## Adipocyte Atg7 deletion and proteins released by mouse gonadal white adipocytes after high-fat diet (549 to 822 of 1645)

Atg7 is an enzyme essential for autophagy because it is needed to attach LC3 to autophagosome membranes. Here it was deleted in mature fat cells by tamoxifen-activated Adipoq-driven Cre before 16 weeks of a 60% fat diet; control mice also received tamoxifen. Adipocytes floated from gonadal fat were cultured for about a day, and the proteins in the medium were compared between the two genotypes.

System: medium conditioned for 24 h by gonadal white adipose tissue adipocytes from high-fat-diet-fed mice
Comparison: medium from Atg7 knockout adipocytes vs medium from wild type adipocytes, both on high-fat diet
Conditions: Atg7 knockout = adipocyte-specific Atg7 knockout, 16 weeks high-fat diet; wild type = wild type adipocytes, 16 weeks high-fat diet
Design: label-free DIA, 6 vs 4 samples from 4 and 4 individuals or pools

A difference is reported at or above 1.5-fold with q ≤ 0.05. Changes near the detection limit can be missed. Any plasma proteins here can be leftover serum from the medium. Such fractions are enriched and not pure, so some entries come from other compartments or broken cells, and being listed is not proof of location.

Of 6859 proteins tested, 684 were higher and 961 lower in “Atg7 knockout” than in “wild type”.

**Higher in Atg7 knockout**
Atg5 (Autophagy protein 5): 1.8x, 6/6 agree; Ctsa (Lysosomal protective protein): 1.8x, 6/6 agree; Mocos (Molybdenum cofactor sulfurase): 1.8x, 6/6 agree; Evi2b (Protein EVI2B): 1.8x, 6/6 agree; Naa30 (N-alpha-acetyltransferase 30): 1.8x, 6/6 agree; Gdpgp1 (GDP-D-glucose phosphorylase 1): 1.8x, 6/6 agree; Abcc4 (ATP-binding cassette sub-family C member 4): 1.8x, 6/6 agree; Actr1a (Alpha-centractin): 1.8x, 6/6 agree; Rps16 (Small ribosomal subunit protein uS9): 1.8x, 6/6 agree; Inf2 (Inverted formin-2): 1.8x, 6/6 agree; S1pr1 (Sphingosine 1-phosphate receptor 1): 1.8x, 6/6 agree; Snx30 (Sorting nexin-30): 1.8x, 6/6 agree; Prkcd (Protein kinase C delta type): 1.8x, 6/6 agree; Dok3 (Docking protein 3): 1.8x, 6/6 agree; Zfp965 (Novel KRAB box and zinc finger, C2H2 type domain containing protein): 1.8x, 4/4 agree; Rps24 (Small ribosomal subunit protein eS24): 1.8x, 6/6 agree; Oga (Protein O-GlcNAcase): 1.8x, 6/6 agree; Parp4 (Protein mono-ADP-ribosyltransferase PARP4): 1.8x, 6/6 agree.
Rpl27 (Large ribosomal subunit protein eL27): 1.8x, 6/6 agree; Sh3bp1 (SH3 domain-binding protein 1): 1.8x, 6/6 agree; Rps20 (Small ribosomal subunit protein uS10): 1.8x, 6/6 agree; Rps3 (Small ribosomal subunit protein uS3): 1.8x, 6/6 agree; Map7d1 (MAP7 domain-containing protein 1): 1.8x, 6/6 agree; Psmb5 (Proteasome subunit beta type-5): 1.8x, 6/6 agree; Golga4 (Golgin subfamily A member 4): 1.8x, 6/6 agree; Pld4 (5'-3' exonuclease PLD4): 1.8x, 6/6 agree; Sec23ip (SEC23-interacting protein): 1.8x, 6/6 agree; Rps8 (Small ribosomal subunit protein eS8): 1.8x, 6/6 agree; Gsdmd (Gasdermin-D): 1.8x, 6/6 agree; Commd5 (COMM domain-containing protein 5): 1.8x, 6/6 agree; Slc4a8 (Electroneutral sodium bicarbonate exchanger 1): 1.8x, 6/6 agree; Gbe1 (1,4-alpha-glucan-branching enzyme): 1.8x, 6/6 agree; Akr1c13 (Aldo-keto reductase family 1 member C13): 1.8x, 6/6 agree; Ctsc (Dipeptidyl peptidase 1): 1.8x, 6/6 agree; Nsf (Vesicle-fusing ATPase): 1.8x, 6/6 agree; Galns (N-acetylgalactosamine-6-sulfatase): 1.8x, 6/6 agree.
Pclo (Protein piccolo): 1.8x, 6/6 agree; Lilrb4a (Leukocyte immunoglobulin-like receptor subfamily B member 4A): 1.8x, 6/6 agree; S100a6 (Protein S100-A6): 1.8x, 6/6 agree; Rpl21 (Large ribosomal subunit protein eL21): 1.8x, 6/6 agree; Ldlrap1 (Low density lipoprotein receptor adapter protein 1): 1.8x, 6/6 agree; Gnpda1 (Glucosamine-6-phosphate deaminase 1): 1.8x, 6/6 agree; Rpl7 (Large ribosomal subunit protein uL30): 1.8x, 6/6 agree; Lipa (Lysosomal acid lipase/cholesteryl ester hydrolase): 1.8x, 6/6 agree; Sacs (Sacsin): 1.8x, 6/6 agree; Agl (Glycogen debranching enzyme): 1.8x, 6/6 agree; Vps37b (Vacuolar protein sorting-associated protein 37B): 1.8x, 6/6 agree; Rpsa (Small ribosomal subunit protein uS2): 1.8x, 6/6 agree; Ensa (Alpha-endosulfine): 1.8x, 6/6 agree; Bcl2l1 (Bcl-2-like protein 1): 1.8x, 6/6 agree; Zpr1 (Zinc finger protein ZPR1): 1.8x, 6/6 agree; Pabpc6 (Polyadenylate-binding protein): 1.8x, 6/6 agree; Fbxl8 (F-box/LRR-repeat protein 8): 1.8x, 6/6 agree; Nherf1 (Na(+)/H(+) exchange regulatory cofactor NHE-RF1): 1.8x, 6/6 agree.
Snx29 (Sorting nexin-29): 1.8x, 6/6 agree; Rps14 (Small ribosomal subunit protein uS11): 1.8x, 6/6 agree; Cblb (E3 ubiquitin-protein ligase CBL-B): 1.8x, 6/6 agree; Cd84 (SLAM family member 5): 1.8x, 6/6 agree; Iars1 (Isoleucine--tRNA ligase, cytoplasmic): 1.8x, 6/6 agree; Rnmt (mRNA cap guanine-N(7) methyltransferase): 1.8x, 6/6 agree; Actl6a (Actin-like protein 6A): 1.8x, 6/6 agree; Apobec1 (C->U-editing enzyme APOBEC-1): 1.8x, 6/6 agree; Rpl4 (Large ribosomal subunit protein uL4): 1.8x, 6/6 agree; Golga3 (Golgin subfamily A member 3): 1.8x, 6/6 agree; Pfdn6 (Prefoldin subunit 6): 1.8x, 6/6 agree; Akr1b1 (Aldo-keto reductase family 1 member B1): 1.8x, 6/6 agree; Hspbp1 (Hsp70-binding protein 1): 1.8x, 6/6 agree; Mroh1 (Maestro heat-like repeat-containing protein family member 1): 1.8x, 6/6 agree; Pik3cg (Phosphatidylinositol 4,5-bisphosphate 3-kinase catalytic subunit gamma isoform): 1.8x, 6/6 agree; Naa16 (N-alpha-acetyltransferase 16, NatA auxiliary subunit): 1.8x, 6/6 agree; Lcp2 (Lymphocyte cytosolic protein 2): 1.8x, 6/6 agree; Rplp1 (Large ribosomal subunit protein P1): 1.8x, 6/6 agree.
Hpgds (Hematopoietic prostaglandin D synthase): 1.8x, 6/6 agree; Commd9 (COMM domain-containing protein 9): 1.8x, 6/6 agree; Arhgap25 (Rho GTPase-activating protein 25): 1.8x, 6/6 agree; Psmc1 (26S proteasome regulatory subunit 4): 1.8x, 6/6 agree; Asah1 (Acid ceramidase): 1.8x, 6/6 agree; Apaf1 (Apoptotic protease-activating factor 1): 1.8x, 6/6 agree; Ado (2-aminoethanethiol dioxygenase): 1.8x, 6/6 agree; Atxn7l1 (Ataxin 7-like 1): 1.8x, 6/6 agree; Psmc6 (26S proteasome regulatory subunit 10B): 1.8x, 6/6 agree; Eif3f (Eukaryotic translation initiation factor 3 subunit F): 1.8x, 6/6 agree; Ikbke (Inhibitor of nuclear factor kappa-B kinase subunit epsilon): 1.8x, 6/6 agree; Specc1 (Cytospin-B): 1.8x, 6/6 agree; Ndor1 (NADPH-dependent diflavin oxidoreductase 1): 1.8x, 6/6 agree; Patl1 (Protein PAT1 homolog 1): 1.8x, 6/6 agree; Junb (Transcription factor JunB): 1.7x, 6/6 agree; Snap25 (Synaptosomal-associated protein 25): 1.7x, 4/4 agree; Cbfa2t3 (Protein CBFA2T3): 1.7x, 6/6 agree; Psmd14 (26S proteasome non-ATPase regulatory subunit 14): 1.7x, 6/6 agree.
Bloc1s4 (Biogenesis of lysosome-related organelles complex 1 subunit 4): 1.7x, 6/6 agree; Asdurf (Asnsd1 upstream reading frame): 1.7x, 6/6 agree; Ptpn7 (Tyrosine-protein phosphatase non-receptor type 7): 1.7x, 6/6 agree; Trpv2 (Transient receptor potential cation channel subfamily V member 2): 1.7x, 6/6 agree; Siae (Sialate O-acetylesterase): 1.7x, 6/6 agree; Cdk6 (Cyclin-dependent kinase 6): 1.7x, 6/6 agree; Pfkp (ATP-dependent 6-phosphofructokinase, platelet type): 1.7x, 6/6 agree; Nsmaf (Protein FAN): 1.7x, 6/6 agree; Ncoa7 (Nuclear receptor coactivator 7): 1.7x, 6/6 agree; Exosc1 (Exosome complex component CSL4): 1.7x, 6/6 agree; Psmc5 (26S proteasome regulatory subunit 8): 1.7x, 6/6 agree; Map1s (Microtubule-associated protein 1S): 1.7x, 6/6 agree; Tmem181a (Transmembrane protein 181A): 1.7x, 6/6 agree; Anpep (Aminopeptidase N): 1.7x, 6/6 agree; Rps3a (Small ribosomal subunit protein eS1): 1.7x, 6/6 agree; Vcp (Transitional endoplasmic reticulum ATPase): 1.7x, 6/6 agree; Emb (Embigin): 1.7x, 6/6 agree; Dop1b (Protein DOP1B): 1.7x, 6/6 agree.
Vps26c (Vacuolar protein sorting-associated protein 26C): 1.7x, 6/6 agree; Cyba (Cytochrome b-245 light chain): 1.7x, 6/6 agree; Rpl7a (Large ribosomal subunit protein eL8): 1.7x, 6/6 agree; Mat2b (Methionine adenosyltransferase 2 subunit beta): 1.7x, 6/6 agree; Srp19 (Signal recognition particle 19 kDa protein): 1.7x, 6/6 agree; Rps18 (Small ribosomal subunit protein uS13): 1.7x, 6/6 agree; Sash3 (SAM and SH3 domain-containing protein 3): 1.7x, 6/6 agree; Rpl15 (Large ribosomal subunit protein eL15): 1.7x, 6/6 agree; Capza1 (F-actin-capping protein subunit alpha-1): 1.7x, 6/6 agree; Zfp850 (Zinc finger protein 850): 1.7x, 6/6 agree; Aldh1b1 (Aldehyde dehydrogenase X, mitochondrial): 1.7x, 6/6 agree; Pepd (Xaa-Pro dipeptidase): 1.7x, 6/6 agree; Wdfy4 (WD repeat- and FYVE domain-containing protein 4): 1.7x, 6/6 agree; Rps5 (Small ribosomal subunit protein uS7): 1.7x, 6/6 agree; Snx5 (Sorting nexin-5): 1.7x, 6/6 agree; Gpi (Glucose-6-phosphate isomerase): 1.7x, 6/6 agree; Pik3r2 (Phosphatidylinositol 3-kinase regulatory subunit beta): 1.7x, 6/6 agree; Cyld (Ubiquitin carboxyl-terminal hydrolase CYLD): 1.7x, 6/6 agree.
Babam2 (BRISC and BRCA1-A complex member 2): 1.7x, 6/6 agree; Ptpn12 (Tyrosine-protein phosphatase non-receptor type 12): 1.7x, 6/6 agree; Cog1 (Conserved oligomeric Golgi complex subunit 1): 1.7x, 6/6 agree; Arl11 (ADP-ribosylation factor-like protein 11): 1.7x, 6/6 agree; Vbp1 (Prefoldin subunit 3): 1.7x, 6/6 agree; Coro2a (Coronin-2A): 1.7x, 6/6 agree; AW551984 (von Willebrand factor A domain-containing protein 5A): 1.7x, 6/6 agree; Rps2 (Small ribosomal subunit protein uS5): 1.7x, 6/6 agree; Ckb (Creatine kinase B-type): 1.7x, 6/6 agree; Lsm3 (U6 snRNA-associated Sm-like protein LSm3): 1.7x, 6/6 agree; Fcer1g (High affinity immunoglobulin epsilon receptor subunit gamma): 1.7x, 6/6 agree.

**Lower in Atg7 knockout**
Ca1 (Carbonic anhydrase 1): 3x, 6/6 agree; Ift56 (Intraflagellar transport protein 56): 3x, 6/6 agree; Mmp19 (Matrix metalloproteinase-19): 3x, 6/6 agree; Adamts1 (A disintegrin and metalloproteinase with thrombospondin motifs 1): 3x, 5/5 agree; App (Amyloid-beta precursor protein): 3x, 6/6 agree; Spta1 (Spectrin alpha chain, erythrocytic 1): 2.9x, 6/6 agree; Serping1 (Plasma protease C1 inhibitor): 2.9x, 6/6 agree; Dock9 (Dedicator of cytokinesis protein 9): 2.9x, 6/6 agree; Scarf1 (Scavenger receptor class F member 1): 2.9x, 6/6 agree; Cobll1 (Cordon-bleu protein-like 1): 2.9x, 6/6 agree; Sptb (Spectrin beta chain, erythrocytic): 2.9x, 6/6 agree; Col4a4 (Collagen alpha-4(IV) chain): 2.9x, 5/5 agree; H2-T23 (H-2 class I histocompatibility antigen, D-37 alpha chain): 2.9x, 4/4 agree; Ppp1r1a (Protein phosphatase 1 regulatory subunit 1A): 2.9x, 6/6 agree; Adipor1 (Adiponectin receptor protein 1): 2.9x, 5/5 agree; Lama2 (Laminin subunit alpha-2): 2.9x, 6/6 agree; Ltbp4 (Latent-transforming growth factor beta-binding protein 4): 2.9x, 6/6 agree; Tinagl1 (Tubulointerstitial nephritis antigen-like): 2.9x, 6/6 agree; Dpep2 (Dipeptidase 2): 2.9x, 6/6 agree; Q9CWB7 (Glutaredoxin-like protein C5orf63 homolog): 2.9x, 6/6 agree; Csf1r (Macrophage colony-stimulating factor 1 receptor): 2.9x, 6/6 agree; Slc25a1 (Tricarboxylate transport protein, mitochondrial): 2.9x, 6/6 agree; Pkia (cAMP-dependent protein kinase inhibitor alpha): 2.9x, 5/5 agree; Smim26 (Gene model 561, (NCBI)): 2.9x, 4/4 agree; Hspg2 (Basement membrane-specific heparan sulfate proteoglycan core protein): 2.9x, 6/6 agree; Lgals12 (Galectin-12): 2.9x, 6/6 agree.
Timp2 (Metalloproteinase inhibitor 2): 2.8x, 6/6 agree; Fbln5 (Fibulin-5): 2.8x, 6/6 agree; Acsl1 (Long-chain-fatty-acid--CoA ligase 1): 2.8x, 6/6 agree; Prnp (Major prion protein): 2.8x, 6/6 agree; Loxl2 (Lysyl oxidase homolog 2): 2.8x, 6/6 agree; Pawr (PRKC apoptosis WT1 regulator protein): 2.8x, 6/6 agree; Meox1 (Homeobox protein MOX-1): 2.8x, 6/6 agree; Fv4 (Retrovirus-related Env polyprotein from Fv-4 locus): 2.8x, 6/6 agree; Lox (Protein-lysine 6-oxidase): 2.8x, 5/5 agree; Sptbn1 (Spectrin beta chain, non-erythrocytic 1): 2.8x, 6/6 agree; Palmd (Palmdelphin): 2.8x, 6/6 agree; Cd300lf (CD300 molecule like family member F): 2.8x, 6/6 agree; Ehd1 (EH domain-containing protein 1): 2.8x, 6/6 agree; Tmbim6 (Bax inhibitor 1): 2.8x, 6/6 agree; Ybx2 (Y box protein 2): 2.8x, 4/4 agree; Aldh1a7 (Aldehyde dehydrogenase, cytosolic 1): 2.8x, 6/6 agree; Vwf (von Willebrand factor): 2.8x, 6/6 agree; Zdbf2 (DBF4-type zinc finger-containing protein 2 homolog): 2.8x, 6/6 agree; Slc1a3 (Excitatory amino acid transporter 1): 2.8x, 6/6 agree; Pam (Peptidyl-glycine alpha-amidating monooxygenase): 2.8x, 6/6 agree; Tgoln1 (Trans-Golgi network integral membrane protein 1): 2.8x, 6/6 agree; Slitrk5 (SLIT and NTRK-like protein 5): 2.8x, 6/6 agree; Sil1 (Nucleotide exchange factor SIL1): 2.8x, 6/6 agree; Fbp2 (Fructose-1,6-bisphosphatase isozyme 2): 2.8x, 6/6 agree; Usp30 (Ubiquitin carboxyl-terminal hydrolase 30): 2.8x, 6/6 agree; Icoslg (ICOS ligand): 2.8x, 6/6 agree.
Ndst1 (Bifunctional heparan sulfate N-deacetylase/N-sulfotransferase 1): 2.7x, 5/5 agree; Sptan1 (Spectrin alpha chain, non-erythrocytic 1): 2.7x, 6/6 agree; Oplah (5-oxoprolinase): 2.7x, 6/6 agree; Pde4b (Phosphodiesterase): 2.7x, 4/4 agree; Trarg1 (Trafficking regulator of GLUT4 1): 2.7x, 6/6 agree; Npr3 (Atrial natriuretic peptide receptor 3): 2.7x, 6/6 agree; Aplp2 (Amyloid beta precursor like protein 2): 2.7x, 6/6 agree; Dbi (Acyl-CoA-binding protein): 2.7x, 6/6 agree; Ak2 (Adenylate kinase 2, mitochondrial): 2.7x, 6/6 agree; Acad9 (Complex I assembly factor ACAD9, mitochondrial): 2.7x, 6/6 agree; Ceacam1 (Cell adhesion molecule CEACAM1): 2.7x, 6/6 agree; Col3a1 (Collagen alpha-1(III) chain): 2.7x, 6/6 agree; Sec14l2 (SEC14-like protein 2): 2.7x, 4/4 agree; Lgalsl (Galectin-related protein): 2.7x, 6/6 agree; P10404 (MLV-related proviral Env polyprotein): 2.7x, 6/6 agree; Nostrin (Nostrin): 2.7x, 4/4 agree; Acyp2 (Acylphosphatase-2): 2.7x, 6/6 agree; Castor1 (Cytosolic arginine sensor for mTORC1 subunit 1): 2.7x, 6/6 agree; Myo1c (Unconventional myosin-Ic): 2.7x, 6/6 agree; Sntb1 (Beta-1-syntrophin): 2.7x, 6/6 agree; Procr (Endothelial protein C receptor): 2.7x, 6/6 agree; Itih5 (Inter-alpha-trypsin inhibitor heavy chain H5): 2.7x, 6/6 agree; Atp1a2 (Sodium/potassium-transporting ATPase subunit alpha-2): 2.7x, 6/6 agree; Lama3 (Laminin subunit alpha-3): 2.7x, 6/6 agree; Myh10 (Myosin-10): 2.7x, 6/6 agree; Epn2 (Epsin-2): 2.7x, 6/6 agree.
Vcam1 (Vascular cell adhesion protein 1): 2.7x, 6/6 agree; Myo1d (Unconventional myosin-Id): 2.6x, 6/6 agree; Scd1 (Acyl-CoA desaturase 1): 2.6x, 6/6 agree; Cxadr (Coxsackievirus and adenovirus receptor homolog): 2.6x, 5/5 agree; Btnl9 (Butyrophilin-like protein 9): 2.6x, 6/6 agree; Ly6e (Lymphocyte antigen 6E): 2.6x, 6/6 agree; Pdxp (Chronophin): 2.6x, 6/6 agree; Fah (Fumarylacetoacetase): 2.6x, 6/6 agree; Pxdn (Peroxidasin homolog): 2.6x, 6/6 agree; Pdpn (Podoplanin): 2.6x, 6/6 agree; Tm2d2 (TM2 domain-containing protein 2): 2.6x, 6/6 agree; H1-0 (Histone H1.0): 2.6x, 6/6 agree; Itga3 (Integrin alpha-3): 2.6x, 6/6 agree; Oasl1 (2'-5'-oligoadenylate synthase-like protein 1): 2.6x, 6/6 agree; Pcolce (Procollagen C-endopeptidase enhancer 1): 2.6x, 6/6 agree; Nsdhl (Sterol-4-alpha-carboxylate 3-dehydrogenase, decarboxylating): 2.6x, 6/6 agree; Furin (Furin): 2.6x, 6/6 agree; Aspa (Aspartoacylase): 2.6x, 6/6 agree; Sgcd (Delta-sarcoglycan): 2.6x, 6/6 agree; Slc1a5 (Neutral amino acid transporter B(0)): 2.6x, 6/6 agree; Pcbd1 (Pterin-4-alpha-carbinolamine dehydratase): 2.6x, 6/6 agree; Fitm2 (Acyl-coenzyme A diphosphatase FITM2): 2.6x, 6/6 agree; Fhit (Bis(5'-adenosyl)-triphosphatase): 2.6x, 6/6 agree; Cyct (Cytochrome c, testis-specific): 2.6x, 6/6 agree; Ptp4a1 (Protein tyrosine phosphatase type IVA 1): 2.6x, 6/6 agree; Siglec1 (Sialoadhesin): 2.6x, 6/6 agree.
Bche (Cholinesterase): 2.6x, 6/6 agree; Enpp4 (Bis(5'-adenosyl)-triphosphatase enpp4): 2.6x, 6/6 agree; Chpt1 (Cholinephosphotransferase 1): 2.6x, 6/6 agree; Spaca7b (Sperm acrosome associated 7B): 2.6x, 6/6 agree; Ca5b (Carbonic anhydrase 5B, mitochondrial): 2.5x, 6/6 agree; Prkd1 (Serine/threonine-protein kinase D1): 2.5x, 6/6 agree; Spats1 (Spermatogenesis-associated serine-rich protein 1): 2.5x, 6/6 agree; Jam3 (Junctional adhesion molecule C): 2.5x, 6/6 agree; Atp2b3 (Calcium-transporting ATPase): 2.5x, 6/6 agree; Hamp (Hepcidin): 2.5x, 6/6 agree; Prps2 (Ribose-phosphate pyrophosphokinase 2): 2.5x, 6/6 agree; Ppp1r13b (Apoptosis-stimulating of p53 protein 1): 2.5x, 6/6 agree; Rgs19 (Regulator of G-protein signaling 19): 2.5x, 6/6 agree; Marveld1 (MARVEL domain-containing protein 1): 2.5x, 5/5 agree; Slamf7 (SLAM family member 7): 2.5x, 6/6 agree; Cyp4b1 (Cytochrome P450 4B1): 2.5x, 6/6 agree; Epb41l2 (Band 4.1-like protein 2): 2.5x, 6/6 agree; Ccm2 (Cerebral cavernous malformations protein 2 homolog): 2.5x, 6/6 agree; Flrt2 (Leucine-rich repeat transmembrane protein FLRT2): 2.5x, 6/6 agree; Col4a1 (Collagen alpha-1(IV) chain): 2.5x, 6/6 agree; Atp2b4 (Plasma membrane calcium-transporting ATPase 4): 2.5x, 6/6 agree; Phyh (Phytanoyl-CoA dioxygenase, peroxisomal): 2.5x, 5/5 agree; Arhgap29 (Rho GTPase-activating protein 29): 2.5x, 6/6 agree; Pex11a (Peroxisomal membrane protein 11A): 2.5x, 4/4 agree; Plin1 (Perilipin-1): 2.5x, 6/6 agree; Rras2 (Ras-related protein R-Ras2): 2.4x, 6/6 agree.
Serpine2 (Glia-derived nexin): 2.4x, 6/6 agree; Mical3 ([F-actin]-monooxygenase MICAL3): 2.4x, 6/6 agree; Prxl2b (Prostamide/prostaglandin F synthase): 2.4x, 6/6 agree; Hebp1 (Heme-binding protein 1): 2.4x, 6/6 agree; Phgdh (D-3-phosphoglycerate dehydrogenase): 2.4x, 6/6 agree; Rab34 (Ras-related protein Rab-34): 2.4x, 6/6 agree; Ccl6 (C-C motif chemokine 6): 2.4x, 6/6 agree.